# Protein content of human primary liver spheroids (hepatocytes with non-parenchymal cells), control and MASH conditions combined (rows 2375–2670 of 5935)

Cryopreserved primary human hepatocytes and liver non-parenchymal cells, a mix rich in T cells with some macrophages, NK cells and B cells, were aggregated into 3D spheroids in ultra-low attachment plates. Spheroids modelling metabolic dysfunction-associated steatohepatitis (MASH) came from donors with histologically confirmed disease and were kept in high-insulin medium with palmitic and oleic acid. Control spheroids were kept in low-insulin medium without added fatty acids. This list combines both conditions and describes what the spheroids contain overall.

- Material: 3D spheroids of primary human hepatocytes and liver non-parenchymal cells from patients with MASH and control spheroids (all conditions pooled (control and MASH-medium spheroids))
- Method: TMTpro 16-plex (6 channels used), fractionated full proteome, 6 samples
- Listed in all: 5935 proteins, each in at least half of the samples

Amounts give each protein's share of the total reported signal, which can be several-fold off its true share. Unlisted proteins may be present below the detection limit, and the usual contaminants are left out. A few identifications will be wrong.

ITGB5 (Integrin beta-5) [P18084]: 51 ppm; RABEP2 (Rab GTPase-binding effector protein 2) [Q9H5N1]: 51 ppm; SPATA20 (Spermatogenesis-associated protein 20) [Q8TB22]: 51 ppm; NDUFAF7 (Protein arginine methyltransferase NDUFAF7, mitochondrial) [Q7L592]: 51 ppm; TBC1D15 (TBC1 domain family member 15) [Q8TC07]: 51 ppm; TAF2 (Transcription initiation factor TFIID subunit 2) [Q6P1X5]: 51 ppm; HEATR1 (HEAT repeat-containing protein 1) [Q9H583]: 51 ppm; RPS29 (Small ribosomal subunit protein uS14) [P62273]: 51 ppm; NUDT6 (Nucleoside diphosphate-linked moiety X motif 6) [P53370]: 51 ppm; SMAP2 (Stromal membrane-associated protein 2) [Q8WU79]: 51 ppm; CCDC124 (Coiled-coil domain-containing protein 124) [Q96CT7]: 51 ppm; PNKD (Probable thioesterase PNKD) [Q8N490]: 51 ppm; MRPS31 (Small ribosomal subunit protein mS31) [Q92665]: 51 ppm; INS/INS-IGF2 (Insulin) [P01308]: 50 ppm; NDUFB11 (NADH dehydrogenase [ubiquinone] 1 beta subcomplex subunit 11, mitochondrial) [Q9NX14]: 50 ppm; ARPC5L (Actin-related protein 2/3 complex subunit 5-like protein) [Q9BPX5]: 50 ppm.
DDX23 (Probable ATP-dependent RNA helicase DDX23) [Q9BUQ8]: 50 ppm; FMO4 (Dimethylaniline monooxygenase [N-oxide-forming] 4) [P31512]: 50 ppm; CFI (Complement factor I) [P05156]: 50 ppm; STX4 (Syntaxin-4) [Q12846]: 50 ppm; ENPP1 (Ectonucleotide pyrophosphatase/phosphodiesterase family member 1) [P22413]: 50 ppm; COX7A2 (Cytochrome c oxidase subunit 7A2, mitochondrial) [P14406]: 50 ppm; UBA5 (Ubiquitin-like modifier-activating enzyme 5) [Q9GZZ9]: 50 ppm; SRSF10 (Serine/arginine-rich splicing factor 10) [O75494]: 50 ppm; FBXO2 (F-box only protein 2) [Q9UK22]: 50 ppm; SELENOP (Selenoprotein P) [P49908]: 50 ppm; ABHD11 (sn-1-specific diacylglycerol lipase ABHD11) [Q8NFV4]: 50 ppm; LSM14A (Protein LSM14 homolog A) [Q8ND56]: 50 ppm; ENOSF1 (Mitochondrial enolase superfamily member 1) [Q7L5Y1]: 50 ppm; ACOT4 (Peroxisomal succinyl-coenzyme A thioesterase) [Q8N9L9]: 50 ppm; OAT (Ornithine aminotransferase, mitochondrial) [P04181]: 50 ppm; MARS2 (Methionine--tRNA ligase, mitochondrial) [Q96GW9]: 50 ppm.
NDUFA13 (NADH dehydrogenase [ubiquinone] 1 alpha subcomplex subunit 13) [Q9P0J0]: 50 ppm; GNS (N-acetylglucosamine-6-sulfatase) [P15586]: 49 ppm; PIP4K2A (Phosphatidylinositol 5-phosphate 4-kinase type-2 alpha) [P48426]: 49 ppm; GDI1 (Rab GDP dissociation inhibitor alpha) [P31150]: 49 ppm; MTSS1 (Protein MTSS 1) [O43312]: 49 ppm; HCCS (Holocytochrome c-type synthase) [P53701]: 49 ppm; SERPINF2 (Alpha-2-antiplasmin) [P08697]: 49 ppm; USP24 (Ubiquitin carboxyl-terminal hydrolase 24) [Q9UPU5]: 49 ppm; DHFR (Dihydrofolate reductase) [P00374]: 49 ppm; PCOLCE (Procollagen C-endopeptidase enhancer 1) [Q15113]: 49 ppm; CLCN7 (H(+)/Cl(-) exchange transporter 7) [P51798]: 49 ppm; OCLN (Occludin) [Q16625]: 49 ppm; XPNPEP2 (Xaa-Pro aminopeptidase 2) [O43895]: 49 ppm; MPP1 (55 kDa erythrocyte membrane protein) [Q00013]: 49 ppm; MCU (Calcium uniporter protein, mitochondrial) [Q8NE86]: 49 ppm; CBR3 (Carbonyl reductase [NADPH] 3) [O75828]: 49 ppm.
EXOC3 (Exocyst complex component 3) [O60645]: 49 ppm; RNF170 (E3 ubiquitin-protein ligase RNF170) [Q96K19]: 49 ppm; SDSL (Serine dehydratase-like) [Q96GA7]: 49 ppm; PUF60 (Poly(U)-binding-splicing factor PUF60) [Q9UHX1]: 49 ppm; RTN4IP1 (NAD(P)H oxidoreductase RTN4IP1, mitochondrial) [Q8WWV3]: 49 ppm; SLCO1B3 (Solute carrier organic anion transporter family member 1B3) [Q9NPD5]: 49 ppm; TPST2 (Protein-tyrosine sulfotransferase 2) [O60704]: 49 ppm; CCDC22 (Coiled-coil domain-containing protein 22) [O60826]: 49 ppm; ARHGEF7 (Rho guanine nucleotide exchange factor 7) [Q14155]: 48 ppm; MRPS28 (Small ribosomal subunit protein bS1m) [Q9Y2Q9]: 48 ppm; SPARC (SPARC) [P09486]: 48 ppm; MTPN (Myotrophin) [P58546]: 48 ppm; DDX42 (ATP-dependent RNA helicase DDX42) [Q86XP3]: 48 ppm; USP15 (Ubiquitin carboxyl-terminal hydrolase 15) [Q9Y4E8]: 48 ppm; PLA2G2A (Phospholipase A2, membrane associated) [P14555]: 48 ppm; MRPL11 (Large ribosomal subunit protein uL11m) [Q9Y3B7]: 48 ppm.
FKBP8 (Peptidyl-prolyl cis-trans isomerase FKBP8) [Q14318]: 48 ppm; BBOX1 (Gamma-butyrobetaine dioxygenase) [O75936]: 48 ppm; ABCF2 (ATP-binding cassette sub-family F member 2) [Q9UG63]: 48 ppm; MPC1 (Mitochondrial pyruvate carrier 1) [Q9Y5U8]: 48 ppm; YTHDF1 (YTH domain-containing family protein 1) [Q9BYJ9]: 48 ppm; AQP9 (Aquaporin-9) [O43315]: 48 ppm; LRRFIP2 (Leucine-rich repeat flightless-interacting protein 2) [Q9Y608]: 48 ppm; ALDH1L2 (Mitochondrial 10-formyltetrahydrofolate dehydrogenase) [Q3SY69]: 48 ppm; BZW2 (eIF5-mimic protein 1) [Q9Y6E2]: 48 ppm; CIRBP (Cold-inducible RNA-binding protein) [Q14011]: 48 ppm; SRP9 (Signal recognition particle 9 kDa protein) [P49458]: 48 ppm; GALNS (N-acetylgalactosamine-6-sulfatase) [P34059]: 48 ppm; TTC19 (Tetratricopeptide repeat protein 19, mitochondrial) [Q6DKK2]: 48 ppm; TMEM11 (Transmembrane protein 11, mitochondrial) [P17152]: 48 ppm; XAB2 (Pre-mRNA-splicing factor SYF1) [Q9HCS7]: 48 ppm; RABEP1 (Rab GTPase-binding effector protein 1) [Q15276]: 48 ppm.
TRA2A (Transformer-2 protein homolog alpha) [Q13595]: 48 ppm; GNL3 (Guanine nucleotide-binding protein-like 3) [Q9BVP2]: 48 ppm; SLCO2B1 (Solute carrier organic anion transporter family member 2B1) [O94956]: 48 ppm; SHROOM1 (Protein Shroom1) [Q2M3G4]: 47 ppm; ATP13A3 (Polyamine-transporting ATPase 13A3) [Q9H7F0]: 47 ppm; UBA7 (Ubiquitin-like modifier-activating enzyme 7) [P41226]: 47 ppm; RCN3 (Reticulocalbin-3) [Q96D15]: 47 ppm; PES1 (Pescadillo homolog) [O00541]: 47 ppm; POLR2A (DNA-directed RNA polymerase II subunit RPB1) [P24928]: 47 ppm; MACROH2A2 (Core histone macro-H2A.2) [Q9P0M6]: 47 ppm; GOSR1 (Golgi SNAP receptor complex member 1) [O95249]: 47 ppm; LTBP1 (Latent-transforming growth factor beta-binding protein 1) [Q14766]: 47 ppm; MRPL39 (Large ribosomal subunit protein mL39) [Q9NYK5]: 47 ppm; OGA (Protein O-GlcNAcase) [O60502]: 47 ppm; DAG1 (Dystroglycan 1) [Q14118]: 47 ppm; PXDN (Peroxidasin homolog) [Q92626]: 47 ppm.
POLG (DNA polymerase subunit gamma-1) [P54098]: 47 ppm; NAXD (ATP-dependent (S)-NAD(P)H-hydrate dehydratase) [Q8IW45]: 47 ppm; DPH5 (Diphthine methyl ester synthase) [Q9H2P9]: 47 ppm; SUMF2 (Inactive C-alpha-formylglycine-generating enzyme 2) [Q8NBJ7]: 47 ppm; NUTF2 (Nuclear transport factor 2) [P61970]: 47 ppm; GOPC (Golgi-associated PDZ and coiled-coil motif-containing protein) [Q9HD26]: 47 ppm; CEACAM1 (Cell adhesion molecule CEACAM1) [P13688]: 47 ppm; STAT5B/STAT5A (Signal transducer and activator of transcription 5B) [P51692]: 47 ppm; MRPS6 (Small ribosomal subunit protein bS6m) [P82932]: 47 ppm; MIEN1 (Migration and invasion enhancer 1) [Q9BRT3]: 47 ppm; PLA2G12B (Group XIIB secretory phospholipase A2-like protein) [Q9BX93]: 47 ppm; GGCT (Gamma-glutamylcyclotransferase) [O75223]: 46 ppm; SNX18 (Sorting nexin-18) [Q96RF0]: 46 ppm; ATP6V0A1 (V-type proton ATPase 116 kDa subunit a 1) [Q93050]: 46 ppm; ARFIP1 (Arfaptin-1) [P53367]: 46 ppm; CPSF1 (Cleavage and polyadenylation specificity factor subunit 1) [Q10570]: 46 ppm.
LARP4 (La-related protein 4) [Q71RC2]: 46 ppm; EIF2A (Eukaryotic translation initiation factor 2A) [Q9BY44]: 46 ppm; INTS11 (Integrator complex subunit 11) [Q5TA45]: 46 ppm; TMX2 (Thioredoxin-related transmembrane protein 2) [Q9Y320]: 46 ppm; LSM8 (U6 snRNA-associated Sm-like protein LSm8) [O95777]: 46 ppm; ACOT12 (Acetyl-coenzyme A thioesterase) [Q8WYK0]: 46 ppm; MRPS25 (Small ribosomal subunit protein mS25) [P82663]: 46 ppm; EXOC8 (Exocyst complex component 8) [Q8IYI6]: 46 ppm; RRP1 (Ribosomal RNA processing protein 1 homolog A) [P56182]: 46 ppm; AIG1 (Androgen-induced gene 1 protein) [Q9NVV5]: 46 ppm; LAMA5 (Laminin subunit alpha-5) [O15230]: 46 ppm; ARHGEF10L (Rho guanine nucleotide exchange factor 10-like protein) [Q9HCE6]: 46 ppm; RHOG (Rho-related GTP-binding protein RhoG) [P84095]: 46 ppm; NGEF (Ephexin-1) [Q8N5V2]: 46 ppm; GJB1 (Gap junction beta-1 protein) [P08034]: 46 ppm; EPS8 (Epidermal growth factor receptor kinase substrate 8) [Q12929]: 46 ppm.
GTPBP4 (GTP-binding protein 4) [Q9BZE4]: 46 ppm; ADPRS (ADP-ribosylhydrolase ARH3) [Q9NX46]: 46 ppm; DLG1 (Disks large homolog 1) [Q12959]: 46 ppm; SRM (Spermidine synthase) [P19623]: 46 ppm; COPE (Coatomer subunit epsilon) [O14579]: 46 ppm; PACS1 (Phosphofurin acidic cluster sorting protein 1) [Q6VY07]: 46 ppm; ACAD10 (Acyl-CoA dehydrogenase family member 10) [Q6JQN1]: 46 ppm; AIP (AH receptor-interacting protein) [O00170]: 46 ppm; TM7SF2 (Delta(14)-sterol reductase TM7SF2) [O76062]: 46 ppm; EIF4E (Eukaryotic translation initiation factor 4E) [P06730]: 45 ppm; PSPC1 (Paraspeckle component 1) [Q8WXF1]: 45 ppm; FAM98A (Protein FAM98A) [Q8NCA5]: 45 ppm; SEH1L (Nucleoporin SEH1) [Q96EE3]: 45 ppm; PDE3B (cGMP-inhibited 3',5'-cyclic phosphodiesterase 3B) [Q13370]: 45 ppm; COPS5 (COP9 signalosome complex subunit 5) [Q92905]: 45 ppm; MAP2K3 (Dual specificity mitogen-activated protein kinase kinase 3) [P46734]: 45 ppm.
LBP (Lipopolysaccharide-binding protein) [P18428]: 45 ppm; SNX7 (Sorting nexin-7) [Q9UNH6]: 45 ppm; U2SURP (U2 snRNP-associated SURP motif-containing protein) [O15042]: 45 ppm; DDI2 (Protein DDI1 homolog 2) [Q5TDH0]: 45 ppm; FRK (Tyrosine-protein kinase FRK) [P42685]: 45 ppm; BNIP1 (Vesicle transport protein SEC20) [Q12981]: 45 ppm; COMP (Cartilage oligomeric matrix protein) [P49747]: 45 ppm; PHLDB2 (Pleckstrin homology-like domain family B member 2) [Q86SQ0]: 45 ppm; TK2 (Thymidine kinase 2, mitochondrial) [O00142]: 45 ppm; ITPRID2 (Protein ITPRID2) [P28290]: 45 ppm; THBS2 (Thrombospondin-2) [P35442]: 45 ppm; DBN1 (Drebrin) [Q16643]: 45 ppm; MRPL47 (Large ribosomal subunit protein uL29m) [Q9HD33]: 45 ppm; INSR (Insulin receptor) [P06213]: 45 ppm; RBM15 (RNA-binding protein 15) [Q96T37]: 45 ppm; FIS1 (Mitochondrial fission 1 protein) [Q9Y3D6]: 45 ppm.
NDUFB8 (NADH dehydrogenase [ubiquinone] 1 beta subcomplex subunit 8, mitochondrial) [O95169]: 45 ppm; WFS1 (Wolframin) [O76024]: 45 ppm; PRNP (Major prion protein) [P04156]: 45 ppm; TSKU (Tsukushi) [Q8WUA8]: 45 ppm; TMX3 (Protein disulfide-isomerase TMX3) [Q96JJ7]: 45 ppm; RANBP1 (Ran-specific GTPase-activating protein) [P43487]: 45 ppm; IRGQ (Immunity-related GTPase family Q protein) [Q8WZA9]: 45 ppm; BLMH (Bleomycin hydrolase) [Q13867]: 45 ppm; RPL37A (Large ribosomal subunit protein eL43) [P61513]: 45 ppm; ARHGEF1 (Rho guanine nucleotide exchange factor 1) [Q92888]: 45 ppm; LZIC (Protein LZIC) [Q8WZA0]: 45 ppm; VAC14 (Protein VAC14 homolog) [Q08AM6]: 45 ppm; ACYP2 (Acylphosphatase-2) [P14621]: 45 ppm; MAN2B1 (Lysosomal alpha-mannosidase) [O00754]: 44 ppm; HDAC2 (Histone deacetylase 2) [Q92769]: 44 ppm; MYO7A (Unconventional myosin-VIIa) [Q13402]: 44 ppm.
AIMP2 (Aminoacyl tRNA synthase complex-interacting multifunctional protein 2) [Q13155]: 44 ppm; SULT1E1 (Sulfotransferase 1E1) [P49888]: 44 ppm; CUL1 (Cullin-1) [Q13616]: 44 ppm; OLFML3 (Olfactomedin-like protein 3) [Q9NRN5]: 44 ppm; CDS2 (Phosphatidate cytidylyltransferase 2) [O95674]: 44 ppm; SCLY (Selenocysteine lyase) [Q96I15]: 44 ppm; XRN1 (5'-3' exoribonuclease 1) [Q8IZH2]: 44 ppm; PHYHD1 (Phytanoyl-CoA dioxygenase domain-containing protein 1) [Q5SRE7]: 44 ppm; TBCE (Tubulin-specific chaperone E) [Q15813]: 44 ppm; NAE1 (NEDD8-activating enzyme E1 regulatory subunit) [Q13564]: 44 ppm; RBM12 (RNA-binding protein 12) [Q9NTZ6]: 44 ppm; PPID (Peptidyl-prolyl cis-trans isomerase D) [Q08752]: 44 ppm; PPIG (Peptidyl-prolyl cis-trans isomerase G) [Q13427]: 44 ppm; OGT (UDP-N-acetylglucosamine--peptide N-acetylglucosaminyltransferase 110 kDa subunit) [O15294]: 44 ppm; AARSD1 (Alanyl-tRNA editing protein Aarsd1) [Q9BTE6]: 44 ppm; SUPT16H (FACT complex subunit SPT16) [Q9Y5B9]: 43 ppm.
STX18 (Syntaxin-18) [Q9P2W9]: 43 ppm; PSME4 (Proteasome activator complex subunit 4) [Q14997]: 43 ppm; GLYATL1/GLYATL1B (Glycine N-acyltransferase-like protein 1) [Q969I3]: 43 ppm; PPP1R21 (Protein phosphatase 1 regulatory subunit 21) [Q6ZMI0]: 43 ppm; TIMM13 (Mitochondrial import inner membrane translocase subunit Tim13) [Q9Y5L4]: 43 ppm; AMDHD1 (Probable imidazolonepropionase) [Q96NU7]: 43 ppm; SH3PXD2B (SH3 and PX domain-containing protein 2B) [A1X283]: 43 ppm; C2orf72 (Uncharacterized protein C2orf72) [A6NCS6]: 43 ppm; CAMK2B (Calcium/calmodulin-dependent protein kinase type II subunit beta) [Q13554]: 43 ppm; CCDC168 (Leucine-rich repeat transmembrane protein CCDC168) [Q8NDH2]: 43 ppm; ATPAF2 (ATP synthase mitochondrial F1 complex assembly factor 2) [Q8N5M1]: 43 ppm; AZGP1 (Zinc-alpha-2-glycoprotein) [P25311]: 43 ppm; TSNAX (Translin-associated protein X) [Q99598]: 43 ppm; NMT1 (Glycylpeptide N-tetradecanoyltransferase 1) [P30419]: 43 ppm; SMU1 (WD40 repeat-containing protein SMU1) [Q2TAY7]: 43 ppm; SNX4 (Sorting nexin-4) [O95219]: 43 ppm.
KIF1C (Kinesin-like protein KIF1C) [O43896]: 43 ppm; FHOD1 (FH1/FH2 domain-containing protein 1) [Q9Y613]: 43 ppm; GNPDA1 (Glucosamine-6-phosphate deaminase 1) [P46926]: 43 ppm; NAP1L1 (Nucleosome assembly protein 1-like 1) [P55209]: 43 ppm; GSTP1 (Glutathione S-transferase P) [P09211]: 43 ppm; KIAA0319L (Dyslexia-associated protein KIAA0319-like protein) [Q8IZA0]: 43 ppm; MAP2 (Microtubule-associated protein 2) [P11137]: 43 ppm; TSC22D2 (TSC22 domain family protein 2) [O75157]: 43 ppm; XRN2 (5'-3' exoribonuclease 2) [Q9H0D6]: 43 ppm; LIN7C (Protein lin-7 homolog C) [Q9NUP9]: 43 ppm; NCOA5 (Nuclear receptor coactivator 5) [Q9HCD5]: 43 ppm; NUP54 (Nucleoporin p54) [Q7Z3B4]: 43 ppm; GFM2 (Ribosome-releasing factor 2, mitochondrial) [Q969S9]: 42 ppm; SRXN1 (Sulfiredoxin-1) [Q9BYN0]: 42 ppm; PSMB4 (Proteasome subunit beta type-4) [P28070]: 42 ppm; B3GAT3 (Galactosylgalactosylxylosylprotein 3-beta-glucuronosyltransferase 3) [O94766]: 42 ppm.
RBM39 (RNA-binding protein 39) [Q14498]: 42 ppm; TIMM10 (Mitochondrial import inner membrane translocase subunit Tim10) [P62072]: 42 ppm; AP3S1 (AP-3 complex subunit sigma-1) [Q92572]: 42 ppm; LMAN2L (VIP36-like protein) [Q9H0V9]: 42 ppm; NUP133 (Nuclear pore complex protein Nup133) [Q8WUM0]: 42 ppm; NIF3L1 (NIF3-like protein 1) [Q9GZT8]: 42 ppm; CASP7 (Caspase-7) [P55210]: 42 ppm; TMPO (Lamina-associated polypeptide 2, isoforms beta/gamma) [P42167]: 42 ppm; SNW1 (SNW domain-containing protein 1) [Q13573]: 42 ppm; TFR2 (Transferrin receptor protein 2) [Q9UP52]: 42 ppm; NOS1AP (Carboxyl-terminal PDZ ligand of neuronal nitric oxide synthase protein) [O75052]: 42 ppm; COQ3 (Ubiquinone biosynthesis O-methyltransferase, mitochondrial) [Q9NZJ6]: 42 ppm; TM9SF1 (Transmembrane 9 superfamily member 1) [O15321]: 42 ppm; RDH13 (Retinol dehydrogenase 13) [Q8NBN7]: 42 ppm; SLC25A46 (Mitochondrial outer membrane protein SLC25A46) [Q96AG3]: 42 ppm; LYRM1 (LYR motif-containing protein 1) [O43325]: 42 ppm.
MLXIPL (Carbohydrate-responsive element-binding protein) [Q9NP71]: 42 ppm; LHPP (Phospholysine phosphohistidine inorganic pyrophosphate phosphatase) [Q9H008]: 42 ppm; DCUN1D1 (DCN1-like protein 1) [Q96GG9]: 41 ppm; PRSS23 (Serine protease 23) [O95084]: 41 ppm; PAIP1 (Polyadenylate-binding protein-interacting protein 1) [Q9H074]: 41 ppm; IL16 (Pro-interleukin-16) [Q14005]: 41 ppm; SSH3 (Protein phosphatase Slingshot homolog 3) [Q8TE77]: 41 ppm; NASP (Nuclear autoantigenic sperm protein) [P49321]: 41 ppm; PPM1G (Protein phosphatase 1G) [O15355]: 41 ppm; TRAPPC8 (Trafficking protein particle complex subunit 8) [Q9Y2L5]: 41 ppm; TMEM245 (Transmembrane protein 245) [Q9H330]: 41 ppm; NMRAL1 (NmrA-like family domain-containing protein 1) [Q9HBL8]: 41 ppm; STMN1 (Stathmin) [P16949]: 41 ppm; CLASP1 (CLIP-associating protein 1) [Q7Z460]: 41 ppm; MOCS1 (Molybdenum cofactor biosynthesis protein 1) [Q9NZB8]: 41 ppm; MAP2K4 (Dual specificity mitogen-activated protein kinase kinase 4) [P45985]: 41 ppm.
TPD52 (Tumor protein D52) [P55327]: 41 ppm; SGTA (Small glutamine-rich tetratricopeptide repeat-containing protein alpha) [O43765]: 41 ppm; AGT (Angiotensinogen) [P01019]: 41 ppm; EMC7 (Endoplasmic reticulum membrane protein complex subunit 7) [Q9NPA0]: 41 ppm; OSTC (Oligosaccharyltransferase complex subunit OSTC) [Q9NRP0]: 41 ppm; RAB3GAP1 (Rab3 GTPase-activating protein catalytic subunit) [Q15042]: 41 ppm; UNC79 (Protein unc-79 homolog) [Q9P2D8]: 41 ppm; PRORP (Mitochondrial ribonuclease P catalytic subunit) [O15091]: 41 ppm; SCYL2 (SCY1-like protein 2) [Q6P3W7]: 41 ppm; FMR1 (Fragile X messenger ribonucleoprotein 1) [Q06787]: 41 ppm; GRN (Progranulin) [P28799]: 41 ppm; ATP11C (Phospholipid-transporting ATPase IG) [Q8NB49]: 41 ppm; MTIF2 (Translation initiation factor IF-2, mitochondrial) [P46199]: 41 ppm; PEX11B (Peroxisomal membrane protein 11B) [O96011]: 41 ppm; EIF6 (Eukaryotic translation initiation factor 6) [P56537]: 41 ppm; CDH13 (Cadherin-13) [P55290]: 41 ppm.
IGF2BP2 (Insulin-like growth factor 2 mRNA-binding protein 2) [Q9Y6M1]: 40 ppm; CACNA2D1 (Voltage-dependent calcium channel subunit alpha-2/delta-1) [P54289]: 40 ppm; NUP88 (Nuclear pore complex protein Nup88) [Q99567]: 40 ppm; CHMP6 (Charged multivesicular body protein 6) [Q96FZ7]: 40 ppm; RBM12B (RNA-binding protein 12B) [Q8IXT5]: 40 ppm; PIK3R1 (Phosphatidylinositol 3-kinase regulatory subunit alpha) [P27986]: 40 ppm; RBM8A (RNA-binding protein 8A) [Q9Y5S9]: 40 ppm; PFKM (ATP-dependent 6-phosphofructokinase, muscle type) [P08237]: 40 ppm; CARMIL1 (F-actin-uncapping protein LRRC16A) [Q5VZK9]: 40 ppm; SLC66A2 (Solute carrier family 66 member 2) [Q8N2U9]: 40 ppm; ITPA (Inosine triphosphate pyrophosphatase) [Q9BY32]: 40 ppm; NEDD4 (E3 ubiquitin-protein ligase NEDD4) [P46934]: 40 ppm; SLC35B2 (Adenosine 3'-phospho 5'-phosphosulfate transporter 1) [Q8TB61]: 40 ppm; FSTL1 (Follistatin-related protein 1) [Q12841]: 40 ppm; EHBP1 (EH domain-binding protein 1) [Q8NDI1]: 40 ppm; ERGIC2 (Endoplasmic reticulum-Golgi intermediate compartment protein 2) [Q96RQ1]: 40 ppm.
TMEM192 (Transmembrane protein 192) [Q8IY95]: 40 ppm; UBE2I (SUMO-conjugating enzyme UBC9) [P63279]: 40 ppm; PRPSAP2 (Phosphoribosyl pyrophosphate synthase-associated protein 2) [O60256]: 40 ppm; ENOPH1 (Enolase-phosphatase E1) [Q9UHY7]: 40 ppm; C1QBP (Complement component 1 Q subcomponent-binding protein, mitochondrial) [Q07021]: 40 ppm; SKIC8 (Superkiller complex protein 8) [Q9GZS3]: 40 ppm; PPP6R2 (Serine/threonine-protein phosphatase 6 regulatory subunit 2) [O75170]: 40 ppm; ALG6 (Dolichyl pyrophosphate Man9GlcNAc2 alpha-1,3-glucosyltransferase) [Q9Y672]: 40 ppm.